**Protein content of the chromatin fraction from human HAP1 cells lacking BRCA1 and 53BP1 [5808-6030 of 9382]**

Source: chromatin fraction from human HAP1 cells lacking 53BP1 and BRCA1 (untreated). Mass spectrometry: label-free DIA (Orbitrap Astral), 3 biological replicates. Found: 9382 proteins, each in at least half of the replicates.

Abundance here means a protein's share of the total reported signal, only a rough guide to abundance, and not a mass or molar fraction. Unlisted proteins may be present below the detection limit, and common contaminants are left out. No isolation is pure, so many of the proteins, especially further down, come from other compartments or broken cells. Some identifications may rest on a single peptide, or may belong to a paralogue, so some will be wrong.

5808. CIR1 Corepressor interacting with RBPJ 1 — 14 ppm
5809. TET1 Methylcytosine dioxygenase TET1 — 14 ppm
5810. CENPO Centromere protein O — 14 ppm
5811. SESTD1 SEC14 domain and spectrin repeat-containing protein 1 — 14 ppm
5812. CMTM4 CKLF-like MARVEL transmembrane domain-containing protein 4 — 14 ppm
5813. FOXA1 Hepatocyte nuclear factor 3-alpha — 14 ppm
5814. TRIM27 Zinc finger protein RFP — 14 ppm
5815. AGAP1 Arf-GAP with GTPase, ANK repeat and PH domain-containing protein 1 — 14 ppm
5816. RUFY2/RUFY1 RUN and FYVE domain-containing protein 2 — 14 ppm
5817. SIRT6 NAD-dependent protein deacylase sirtuin-6 — 14 ppm
5818. PXK PX domain-containing protein kinase-like protein — 14 ppm
5819. PLCH1 1-phosphatidylinositol 4,5-bisphosphate phosphodiesterase eta-1 — 14 ppm
5820. CNGA3 Cyclic nucleotide-gated channel alpha-3 — 14 ppm
5821. REEP3 Receptor expression-enhancing protein 3 — 14 ppm
5822. SHROOM2/SHROOM4 Protein Shroom2 — 14 ppm
5823. PPP1R12C Protein phosphatase 1 regulatory subunit 12C — 14 ppm
5824. PHC1 Polyhomeotic-like protein 1 — 14 ppm
5825. ZNF414 Zinc finger protein 414 — 14 ppm
5826. SP3 Transcription factor Sp3 — 14 ppm
5827. TRIM5 Tripartite motif-containing protein 5 — 14 ppm
5828. DDHD1 Phospholipase DDHD1 — 14 ppm
5829. TMED8 Protein TMED8 — 14 ppm
5830. SUSD5 Sushi domain-containing protein 5 — 14 ppm
5831. MED10 Mediator of RNA polymerase II transcription subunit 10 — 14 ppm
5832. KLHL25 Kelch-like protein 25 — 14 ppm
5833. ZNF595 Zinc finger protein 595 — 14 ppm, detected in 2 of 3
5834. PDIK1L/STK35 Serine/threonine-protein kinase PDIK1L — 14 ppm
5835. TATDN3 Deoxyribonuclease TATDN3 — 14 ppm
5836. FBN2 Fibrillin-2 — 14 ppm
5837. ZNF219 Zinc finger protein 219 — 14 ppm
5838. BLOC1S4 Biogenesis of lysosome-related organelles complex 1 subunit 4 — 14 ppm
5839. IQCC IQ domain-containing protein C — 14 ppm
5840. AKR1B10 Aldo-keto reductase family 1 member B10 — 14 ppm
5841. BCHE Cholinesterase — 14 ppm
5842. FAM124A Protein FAM124A — 14 ppm
5843. SLC4A2 Anion exchange protein 2 — 14 ppm
5844. TGFB1 Transforming growth factor beta-1 proprotein — 13 ppm
5845. STAT6 Signal transducer and activator of transcription 6 — 13 ppm
5846. CHKA Choline kinase alpha — 13 ppm
5847. USP6NL USP6 N-terminal-like protein — 13 ppm
5848. AVL9 Late secretory pathway protein AVL9 homolog — 13 ppm
5849. SELENBP1 Methanethiol oxidase — 13 ppm
5850. ARHGAP12 Rho GTPase-activating protein 12 — 13 ppm
5851. MAP3K2 Mitogen-activated protein kinase kinase kinase 2 — 13 ppm
5852. ZFC3H1 Zinc finger C3H1 domain-containing protein — 13 ppm
5853. CEBPA CCAAT/enhancer-binding protein alpha — 13 ppm
5854. INPP5F Phosphatidylinositide phosphatase SAC2 — 13 ppm
5855. CHCHD10 Coiled-coil-helix-coiled-coil-helix domain-containing protein 10, mitochondrial — 13 ppm
5856. HSP90AA5P Putative heat shock protein HSP 90-alpha A5 — 13 ppm
5857. COMMD5 COMM domain-containing protein 5 — 13 ppm
5858. MALT1 Mucosa-associated lymphoid tissue lymphoma translocation protein 1 — 13 ppm
5859. CLN5 Bis(monoacylglycero)phosphate synthase CLN5 — 13 ppm
5860. ARID5B AT-rich interactive domain-containing protein 5B — 13 ppm
5861. FAS Tumor necrosis factor receptor superfamily member 6 — 13 ppm
5862. USP32 Ubiquitin carboxyl-terminal hydrolase 32 — 13 ppm
5863. RALGAPA2 Ral GTPase-activating protein subunit alpha-2 — 13 ppm
5864. MIS18A Protein Mis18-alpha — 13 ppm
5865. UNC119 Protein unc-119 homolog A — 13 ppm
5866. ZDHHC3 Palmitoyltransferase ZDHHC3 — 13 ppm
5867. TUT7 Terminal uridylyltransferase 7 — 13 ppm
5868. STBD1 Starch-binding domain-containing protein 1 — 13 ppm
5869. SLC12A7 Solute carrier family 12 member 7 — 13 ppm
5870. NPAT Protein NPAT — 13 ppm
5871. PI4KB Phosphatidylinositol 4-kinase beta — 13 ppm
5872. STEAP3 Metalloreductase STEAP3 — 13 ppm
5873. PTPRD Receptor-type tyrosine-protein phosphatase delta — 13 ppm
5874. ARB2A Cotranscriptional regulator ARB2A — 13 ppm
5875. NRBF2 Nuclear receptor-binding factor 2 — 13 ppm
5876. FBN1/FBN2 Fibrillin-1 — 13 ppm
5877. SPINT2 Kunitz-type protease inhibitor 2 — 13 ppm
5878. TRAPPC6A Trafficking protein particle complex subunit 6A — 13 ppm
5879. NMNAT1 Nicotinamide/nicotinic acid mononucleotide adenylyltransferase 1 — 13 ppm
5880. GARRE1 Granule associated Rac and RHOG effector protein 1 — 13 ppm
5881. HPGD 15-hydroxyprostaglandin dehydrogenase [NAD(+)] — 13 ppm
5882. TRIM11 E3 ubiquitin-protein ligase TRIM11 — 13 ppm
5883. SLC7A3 Cationic amino acid transporter 3 — 13 ppm
5884. COG3 Conserved oligomeric Golgi complex subunit 3 — 13 ppm
5885. LONRF2 LON peptidase N-terminal domain and RING finger protein 2 — 13 ppm
5886. SIPA1L3 Signal-induced proliferation-associated 1-like protein 3 — 13 ppm
5887. SHROOM3 Protein Shroom3 — 13 ppm
5888. AZGP1 Zinc-alpha-2-glycoprotein — 13 ppm
5889. DOT1L Histone-lysine N-methyltransferase, H3 lysine-79 specific — 13 ppm
5890. YPEL5 Protein yippee-like 5 — 13 ppm
5891. NEB Nebulin — 13 ppm
5892. RAD54B DNA repair and recombination protein RAD54B — 13 ppm
5893. NAV1 Neuron navigator 1 — 13 ppm
5894. CEP192 Centrosomal protein of 192 kDa — 13 ppm
5895. NPRL3 GATOR1 complex protein NPRL3 — 13 ppm
5896. GSN Gelsolin — 13 ppm
5897. SKI Ski oncogene — 13 ppm
5898. NHEJ1 Non-homologous end-joining factor 1 — 13 ppm
5899. NEPRO Nucleolus and neural progenitor protein — 13 ppm
5900. PKHD1L1/CEMIP2 Fibrocystin-L — 13 ppm
5901. COX15 Heme A synthase COX15 — 13 ppm
5902. RALGAPA1 Ral GTPase-activating protein subunit alpha-1 — 13 ppm
5903. ARHGAP44/ARHGAP17 Rho GTPase-activating protein 44 — 13 ppm
5904. ODR4 Protein odr-4 homolog — 13 ppm
5905. OR1L8 Olfactory receptor 1L8 — 13 ppm, detected in 2 of 3
5906. AMD1 S-adenosylmethionine decarboxylase proenzyme — 13 ppm
5907. SEPSECS O-phosphoseryl-tRNA(Sec) selenium transferase — 13 ppm
5908. ZFTRAF1 Zinc finger TRAF-type-containing protein 1 — 13 ppm
5909. DGCR8 Microprocessor complex subunit DGCR8 — 13 ppm
5910. ZNF516 Zinc finger protein 516 — 13 ppm
5911. DDX11 ATP-dependent DNA helicase DDX11 — 13 ppm
5912. MAPKBP1 Mitogen-activated protein kinase-binding protein 1 — 13 ppm
5913. BCL7C B-cell CLL/lymphoma 7 protein family member C — 13 ppm
5914. AKAP9 A-kinase anchor protein 9 — 13 ppm
5915. BAZ2B Bromodomain adjacent to zinc finger domain protein 2B — 13 ppm
5916. TRIM56 E3 ubiquitin-protein ligase TRIM56 — 13 ppm
5917. COMMD8 COMM domain-containing protein 8 — 13 ppm
5918. C19orf25 UPF0449 protein C19orf25 — 13 ppm
5919. PTPRJ Receptor-type tyrosine-protein phosphatase eta — 13 ppm
5920. OGFRL1 Opioid growth factor receptor-like protein 1 — 13 ppm
5921. USE1 Vesicle transport protein USE1 — 13 ppm
5922. HVCN1 Voltage-gated hydrogen channel 1 — 13 ppm
5923. PPM1E Protein phosphatase 1E — 13 ppm
5924. TM9SF1 Transmembrane 9 superfamily member 1 — 13 ppm
5925. TENT4B Terminal nucleotidyltransferase 4B — 13 ppm
5926. SHKBP1 SH3KBP1-binding protein 1 — 13 ppm
5927. TAX1BP1 Tax1-binding protein 1 — 13 ppm
5928. GNAO1 Guanine nucleotide-binding protein G(o) subunit alpha — 13 ppm
5929. CYB561D2 Transmembrane reductase CYB561D2 — 13 ppm
5930. PTPRU Receptor-type tyrosine-protein phosphatase U — 13 ppm
5931. WDR54 WD repeat-containing protein 54 — 13 ppm
5932. FAM241B Protein FAM241B — 13 ppm
5933. FBXO21 F-box only protein 21 — 13 ppm
5934. TARBP1 tRNA (guanosine(18)-2'-O)-methyltransferase TARBP1 — 13 ppm
5935. MYORG Myogenesis-regulating glycosidase — 13 ppm
5936. DNMBP Dynamin-binding protein — 13 ppm
5937. PRPF18 Pre-mRNA-splicing factor 18 — 13 ppm
5938. MANEA Glycoprotein endo-alpha-1,2-mannosidase — 13 ppm
5939. RAB27B/RAB27A Ras-related protein Rab-27B — 13 ppm
5940. OSBPL10 Oxysterol-binding protein-related protein 10 — 13 ppm
5941. ZNF644 Zinc finger protein 644 — 13 ppm
5942. SPATS2 Spermatogenesis-associated serine-rich protein 2 — 13 ppm
5943. FOXRED2 FAD-dependent oxidoreductase domain-containing protein 2 — 13 ppm
5944. SMIM13 Small integral membrane protein 13 — 13 ppm
5945. DNAAF2 Protein kintoun — 13 ppm
5946. GTPBP8 GTP-binding protein 8 — 13 ppm
5947. TACC2 Transforming acidic coiled-coil-containing protein 2 — 13 ppm
5948. MAP3K4 Mitogen-activated protein kinase kinase kinase 4 — 13 ppm
5949. PUDP Pseudouridine-5'-phosphatase — 13 ppm
5950. MYADM Myeloid-associated differentiation marker — 13 ppm
5951. EHHADH Peroxisomal bifunctional enzyme — 13 ppm
5952. NOL3 Nucleolar protein 3 — 13 ppm
5953. PACS2 Phosphofurin acidic cluster sorting protein 2 — 13 ppm
5954. FBH1 F-box DNA helicase 1 — 13 ppm
5955. GAMT Guanidinoacetate N-methyltransferase — 13 ppm
5956. GLIPR2 Golgi-associated plant pathogenesis-related protein 1 — 13 ppm
5957. SMG7 Nonsense-mediated mRNA decay factor SMG7 — 13 ppm
5958. NR2F1/NR2F2 COUP transcription factor 1 — 13 ppm
5959. RPUSD4 Pseudouridylate synthase RPUSD4, mitochondrial — 13 ppm
5960. AFF1 AF4/FMR2 family member 1 — 13 ppm
5961. PAAT ATPase PAAT — 13 ppm
5962. MICAL1 [F-actin]-monooxygenase MICAL1 — 13 ppm
5963. IL17RA Interleukin-17 receptor A — 13 ppm
5964. ARSB Arylsulfatase B — 13 ppm
5965. PSD3 PH and SEC7 domain-containing protein 3 — 13 ppm
5966. FSTL1 Follistatin-related protein 1 — 13 ppm
5967. ICE2 Little elongation complex subunit 2 — 13 ppm
5968. INPP5B Type II inositol 1,4,5-trisphosphate 5-phosphatase — 13 ppm
5969. TTC7B Tetratricopeptide repeat protein 7B — 13 ppm
5970. FBXO45 F-box/SPRY domain-containing protein 1 — 13 ppm
5971. BIRC5 Baculoviral IAP repeat-containing protein 5 — 13 ppm
5972. TRMT13 tRNA:m(4)X modification enzyme TRM13 homolog — 13 ppm
5973. KBTBD11 Kelch repeat and BTB domain-containing protein 11 — 13 ppm
5974. SRSF12 Serine/arginine-rich splicing factor 12 — 13 ppm
5975. RNF31 E3 ubiquitin-protein ligase RNF31 — 13 ppm
5976. WDTC1 WD and tetratricopeptide repeats protein 1 — 13 ppm
5977. FCSK L-fucose kinase — 13 ppm
5978. WDR7 WD repeat-containing protein 7 — 13 ppm
5979. LRRC8A Volume-regulated anion channel subunit LRRC8A — 13 ppm
5980. BAD Bcl2-associated agonist of cell death — 13 ppm
5981. PLEKHF1 Pleckstrin homology domain-containing family F member 1 — 13 ppm
5982. CENPA Histone H3-like centromeric protein A — 13 ppm
5983. NKIRAS1 NF-kappa-B inhibitor-interacting Ras-like protein 1 — 13 ppm
5984. PACC1 Proton-activated chloride channel — 13 ppm
5985. B4GALT4 Beta-1,4-galactosyltransferase 4 — 13 ppm
5986. CRCP DNA-directed RNA polymerase III subunit RPC9 — 13 ppm
5987. UPF3A Regulator of nonsense transcripts 3A — 13 ppm
5988. SHROOM4 Protein Shroom4 — 13 ppm
5989. TMCC1 Transmembrane and coiled-coil domains protein 1 — 13 ppm
5990. GTPBP6 Putative GTP-binding protein 6 — 13 ppm
5991. NANP N-acylneuraminate-9-phosphatase — 13 ppm
5992. USP33 Ubiquitin carboxyl-terminal hydrolase 33 — 13 ppm
5993. CALCOCO2 Calcium-binding and coiled-coil domain-containing protein 2 — 13 ppm
5994. MED22 Mediator of RNA polymerase II transcription subunit 22 — 13 ppm
5995. SYCP1 Synaptonemal complex protein 1 — 13 ppm
5996. OTUD5 OTU domain-containing protein 5 — 13 ppm
5997. CERK Ceramide kinase — 13 ppm
5998. BLTP3A Bridge-like lipid transfer protein family member 3A — 13 ppm
5999. GULP1 PTB domain-containing engulfment adapter protein 1 — 13 ppm
6000. PMM1 Phosphomannomutase 1 — 13 ppm
6001. ADGRG4 Adhesion G-protein coupled receptor G4 — 13 ppm
6002. ZBTB38 Zinc finger and BTB domain-containing protein 38 — 13 ppm
6003. TMEM135 Transmembrane protein 135 — 13 ppm
6004. RABEP2 Rab GTPase-binding effector protein 2 — 13 ppm
6005. C1GALT1C1 C1GALT1-specific chaperone 1 — 13 ppm
6006. PAPOLG Poly(A) polymerase gamma — 13 ppm
6007. COMMD7 COMM domain-containing protein 7 — 13 ppm
6008. ADCK1 AarF domain-containing protein kinase 1 — 13 ppm
6009. CCDC71L Coiled-coil domain-containing protein 71L — 13 ppm
6010. ARMC9 LisH domain-containing protein ARMC9 — 13 ppm
6011. PATZ1 POZ-, AT hook-, and zinc finger-containing protein 1 — 13 ppm
6012. KAT8 Histone acetyltransferase KAT8 — 13 ppm
6013. ERCC5 DNA excision repair protein ERCC-5 — 13 ppm
6014. UBN2 Ubinuclein-2 — 13 ppm
6015. AGRN Agrin — 13 ppm
6016. DHX34 Probable ATP-dependent RNA helicase DHX34 — 13 ppm
6017. NDUFA7 NADH dehydrogenase [ubiquinone] 1 alpha subcomplex subunit 7 — 13 ppm
6018. DCAF11 DDB1- and CUL4-associated factor 11 — 13 ppm
6019. USP1 Ubiquitin carboxyl-terminal hydrolase 1 — 13 ppm
6020. SIPA1 Signal-induced proliferation-associated protein 1 — 13 ppm
6021. PFKFB2 6-phosphofructo-2-kinase/fructose-2,6-bisphosphatase 2 — 13 ppm
6022. TAF9B Transcription initiation factor TFIID subunit 9B — 13 ppm
6023. TRAPPC9 Trafficking protein particle complex subunit 9 — 13 ppm
6024. MOB3A MOB kinase activator 3A — 13 ppm
6025. KATNAL1 Katanin p60 ATPase-containing subunit A-like 1 — 13 ppm
6026. PIK3C2B Phosphatidylinositol 4-phosphate 3-kinase C2 domain-containing subunit beta — 13 ppm
6027. TSPY26P Putative testis-specific Y-encoded-like protein 3 — 13 ppm
6028. NEIL1 Endonuclease 8-like 1 — 13 ppm
6029. STK38 Serine/threonine-protein kinase 38 — 13 ppm
6030. LSM11 U7 snRNA-associated Sm-like protein LSm11 — 13 ppm